# gtaB UTP--glucose-1-phosphate uridylyltransferase, Clostridioides difficile

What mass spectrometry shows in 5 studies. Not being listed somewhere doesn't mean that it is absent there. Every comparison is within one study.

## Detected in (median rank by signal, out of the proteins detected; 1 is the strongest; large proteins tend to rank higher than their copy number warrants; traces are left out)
- spores	#240 of 1100 (1 study)
- cultured cells	#330 of 1600 (3 studies, 220 to 340)
- cultured cells (Clostridioides difficile with Agathobacter rectalis)	#460 of 1700 (1 study)

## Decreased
- co-culture with Agathobacter rectalis vs mono-culture — Clostridioides difficile 630 grown anaerobically in mGAM medium — 1.5× (n=4)
- spores vs vegetative cells — spores of Clostridioides difficile 630 vs vegetative cells of Clostridioides difficile 630 grown in culture — 1.8× (n=3)